smc1al Structural maintenance of chromosomes protein in Danio rerio [Q6DRM9]

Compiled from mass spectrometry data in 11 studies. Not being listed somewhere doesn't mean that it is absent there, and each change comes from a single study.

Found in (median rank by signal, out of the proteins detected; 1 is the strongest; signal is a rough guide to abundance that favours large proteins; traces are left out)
- larval trunk	no. 610 of 5700 (1 study)
- larva	no. 330 of 1300 (1 study)
- PAC2 cells	no. 1100 of 6400 (1 study)
- embryo	no. 680 of 2200 (2 studies, 240 to 1100)
- atrium	no. 1200 of 5300 (1 study)
- sperm	no. 1300 of 4700 (1 study)
- ventricle	no. 1400 of 5000 (1 study)
- endothelial cells	no. 960 of 2000 (1 study)
- liver	no. 1700 of 5200 (1 study)
- eye	no. 1300 of 2700 (1 study)
- gastrointestinal tract	no. 1200 of 1700 (1 study)